**Mus musculus Efnb2 (Ephrin-B2) [P52800]**

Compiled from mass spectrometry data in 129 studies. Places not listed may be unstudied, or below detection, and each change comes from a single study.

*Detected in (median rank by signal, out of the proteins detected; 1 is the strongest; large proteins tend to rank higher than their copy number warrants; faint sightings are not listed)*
cerebrospinal fluid [rank 540 of 1900 (4 studies, 460 to 620)]
amniotic fluid [rank 290 of 530 (1 study)]
urine [rank 810 of 2000 (1 study)]
blood plasma [rank 1100 of 2400 (1 study)]
pancreatic cancer cells [rank 2100 of 7100 (1 study)]
KPK cells [rank 1600 of 3700 (1 study)]
embryonic cerebral cortex [rank 2000 of 6200 (2 studies, 710 to 3400)]
embryo head [rank 2300 of 7400 (1 study)]
mast cells [rank 2300 of 6600 (1 study)]
glomerulus [rank 2300 of 6300 (3 studies, 1600 to 3700)]
kidney glomerulus [rank 2900 of 8800 (1 study)]
KP-1 cells [rank 1900 of 3600 (1 study)]
cortico-hippocampal neurons [rank 1900 of 3800 (1 study)]
nucleus accumbens [rank 2300 of 5400 (1 study)]
cerebral cortex [rank 2700 of 6800 (7 studies, 1200 to 4200)]
cortical neurons [rank 2800 of 6900 (3 studies, 2600 to 4100)]
colon epithelial cells [rank 2900 of 6800 (3 studies, 2600 to 3500)]
cortex [rank 2600 of 5400 (2 studies, 2500 to 2600)]
lung fibroblasts [rank 3000 of 7100 (1 study)]
CLU177 cells [rank 2400 of 4100 (1 study)]
lens [rank 2100 of 3200 (1 study)]
dentate gyrus [rank 2700 of 4700 (1 study)]
glomerular endothelial cells [rank 2500 of 4000 (1 study)]
circle of Willis [rank 2500 of 4000 (1 study)]
lung [rank 3200 of 6600 (11 studies, middle half 2400 to 4500)]
hippocampus [rank 3200 of 6300 (10 studies, middle half 2800 to 3300)]
neocortex [rank 3000 of 5100 (1 study)]
prefrontal cortex [rank 3300 of 6300 (2 studies, 3200 to 3400)]
embryonic fibroblasts [rank 3700 of 7700 (7 studies, 3000 to 5800)]
primary neurons [rank 4100 of 9200 (1 study)]
podocytes [rank 3700 of 7400 (1 study)]
thoracic aorta [rank 3900 of 7900 (1 study)]
peritoneal macrophages [rank 3600 of 6800 (1 study)]
colon epithelium (Mus musculus with Citrobacter rodentium) [rank 3600 of 6300 (1 study)]
blastocyst [rank 3100 of 4400 (3 studies, 2500 to 3400)]
corpus callosum [rank 3100 of 4500 (1 study)]
pancreatic cancer organoids [rank 3400 of 5100 (1 study)]
jejunum [rank 4100 of 7600 (2 studies, 3100 to 5200)]
retina [rank 3900 of 6800 (2 studies, 3800 to 4100)]
hippocampal neurons [rank 4100 of 7300 (2 studies, 3700 to 4500)]
cerebellum [rank 3900 of 6600 (5 studies, 2800 to 4400)]
kidney [rank 4400 of 8100 (2 studies, 3500 to 5200)]
cardiac outflow tract [rank 3900 of 6200 (1 study)]
glomeruli [rank 4900 of 9700 (1 study)]
hypothalamus [rank 4200 of 7100 (2 studies, 4000 to 4500)]
muscle stem cells [rank 4200 of 6900 (1 study)]
brain [rank 4100 of 6600 (15 studies, middle half 3500 to 4500)]
striatum [rank 3800 of 5700 (3 studies, 3000 to 4900)]
NIH-3T3 cells [rank 4000 of 6200 (2 studies, 3500 to 4600)]
small cell lung cancer cells [rank 3900 of 5700 (1 study)]
somites [rank 4500 of 7500 (1 study)]
tenocytes [rank 4100 of 6200 (1 study)]
dorsal root ganglion [rank 5000 of 8800 (2 studies, 3900 to 6200)]
intestine [rank 4900 of 7800 (2 studies, 4700 to 5200)]
large intestine [rank 4800 of 7300 (1 study)]
thalamus [rank 5500 of 8800 (1 study)]
colon [rank 5700 of 9400 (2 studies, 4800 to 6500)]
anterior presomitic mesoderm [rank 5200 of 7500 (1 study)]
stomach [rank 5300 of 7700 (1 study)]

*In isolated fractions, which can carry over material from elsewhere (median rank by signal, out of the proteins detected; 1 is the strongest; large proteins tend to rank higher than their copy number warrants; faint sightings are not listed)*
pancreatic cancer cells, cell surface [rank 49 of 590 (1 study)]
embryonic fibroblasts, cell surface [rank 110 of 570 (1 study)]
8661 pancreatic cancer cells, culture medium [rank 350 of 2600 (1 study)]
9091 pancreatic cancer cells, culture medium [rank 440 of 2700 (1 study)]
pancreatic cancer cells, culture medium [rank 720 of 2800 (1 study)]
frontal cortex, synaptosomes [rank 840 of 3000 (1 study)]
lung, nuclear extract [rank 2000 of 7400 (1 study)]
cerebral cortex, synaptoneurosomes [rank 2400 of 8600 (1 study)]

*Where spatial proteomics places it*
plasma membrane [cortical neurons]

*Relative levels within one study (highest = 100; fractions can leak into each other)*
dorsal root ganglion 100, paw skin 50, dorsal spinal cord 42, sciatic nerve 27
frontal cortex 100, hippocampus 76, cerebellum 73, olfactory bulb 62, down to septum 26
fractions of 4T1 cells: small extracellular vesicles 100, motile vesicles 13, 2800 g pellet 8, blebbisomes 8, down to large extracellular vesicles 7

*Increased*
secreted proteins in concentrated culture supernatant of mouse 9091 pancreatic cancer cells; trametinib plus nintedanib (7 days) vs untreated: 2.2-fold (n=3)
blastocysts from C57BL/6J female x PWK/PhJ male mice, cultured in vitro from 8-cell embryos vs full-grown oocytes of C57BL/6J female mice; blastocyst vs full-grown oocyte: quantified only in Blastocyst (n=2)
C2C12 mouse myotubes; T-cadherin siRNA vs control siRNA: 2.3-fold (n=4)
mouse embryonic stem cells (E14TG2a) differentiated towards epiblast-like cells; 72 h of epiblast-like cell induction vs untreated: quantified only in 72 h (n=4)
Slc33a1 knockout KPK mouse lung cancer cells; Slc33a1 knockout with empty vector vs Slc33a1 cDNA add-back: 1.5-fold (n=3)
quiescent primary lung fibroblasts from mice, grown to confluence in culture; 450 mOsm/l medium vs 350 mOsm/l control, both at 37 °C: 1.5-fold (n=2)
neocortex lysate of CD-1 mice; E15.5 vs E14: 1.5-fold (n=3)
cultured NG2-positive pericytes from mouse skin; siRNA knockdown vs negative control siRNA: 7.6-fold (n=3)
24 h urine collections from adult LRP2(fl/fl);apoE-Cre mice; proximal tubule megalin deletion vs Cre-negative control, before cardiac arrest and CPR: 3.3-fold (n=2)

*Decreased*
amniotic fluid of mouse fetuses; day 15 vs day 13: 4.7-fold (n=3)
EpCAM+ colonic epithelial cells sorted from distal colon of C57BL/6 mice; wild-type C. rodentium-attached cells (6 dpi) vs uninfected: 1.3-fold (n=3)
lung tissue of mice; bleomycin vs saline, in Vcan heterozygous mice: 1.8-fold (n=3)
lung of adult C57BL/6J mice; bleomycin (21 days) vs PBS, in wild type: 1.5-fold (n=3)
cultured primary mouse mast cells; IL-4 vs untreated: 2.2-fold (n=4)
cultured primary mouse mast cells; IgE and IL-4 vs untreated: 1.9-fold (n=4)
cultured primary mouse mast cells; IgE and IL-33 vs untreated: 1.7-fold (n=4)
cultured primary mouse mast cells; IL-4 and IL-33 vs untreated: 3.9-fold (n=4)
cultured primary mouse mast cells; IgE, IL-4 and IL-33 vs untreated: 4.2-fold (n=4)
conditioned medium of cultured pancreatic cancer cells derived from KPCP mouse tumors; BB94 vs DMSO: 5.8-fold (n=3)
back skin of adult mice; imiquimod with vehicle gel vs vehicle gel only: 3.5-fold (n=6)

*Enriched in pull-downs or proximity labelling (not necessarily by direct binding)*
primary hippocampal neurons from wild-type neonatal mice cultured to DIV12, biotinylated by antibody-guided proximity labeling; anti-IgLON5 antibody-induced IgLON5 cluster proximity labeling vs control IgG labeling: 4.4-fold (n=4)

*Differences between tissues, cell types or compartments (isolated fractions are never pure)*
extracellular vesicles from mouse 4T1 breast cancer cells; MoVes vs small EVs: 7.2-fold lower (n=3)
Mus musculus; dorsal spinal cord vs dorsal root ganglia: 2.3-fold lower (n=6)
Mus musculus nuclear extract; lung vs liver, ZT7: quantified only in Lung ZT7 (n=3)
Mus musculus nuclear extract; lung vs liver, ZT10: quantified only in Lung ZT10 (n=3)
Mus musculus; mesangial cells vs endothelial cells: quantified only in endothelial (n=5)
Mus musculus; podocytes vs endothelial cells: quantified only in endothelial (n=5)

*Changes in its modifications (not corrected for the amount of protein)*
S263 phosphorylation (P52800): cortex of 4-6 week-old mice; TrkC D240A;D242A knock-in vs wild type: 2.1-fold lower (n=4)
S263 phosphorylation (P52800): mouse NMuMG mammary epithelial cells stably expressing the indicated construct; Fgfr2 lacking exon 18 vs full-length Fgfr2: 1.7-fold lower (n=4)
S263+T267 phosphorylation (P52800): cortex of 4-6 week-old mice; TrkC D240A;D242A knock-in vs wild type: 1.3-fold lower (n=4)
T269 phosphorylation (P52800): mouse NMuMG mammary epithelial cells stably expressing the indicated construct; Fgfr2 lacking exon 18 overexpression vs GFP: quantified only in Fgfr2-dE18 (n=4)
Y307 phosphotyrosine (P52800): mouse NMuMG mammary epithelial cells stably expressing the indicated construct; Fgfr2 lacking exon 18 vs full-length Fgfr2: 2.3-fold lower (n=3)
Y334 phosphotyrosine (P52800): mouse NMuMG mammary epithelial cells stably expressing the indicated construct; Fgfr2 lacking exon 18 vs full-length Fgfr2: 2.2-fold higher (n=3)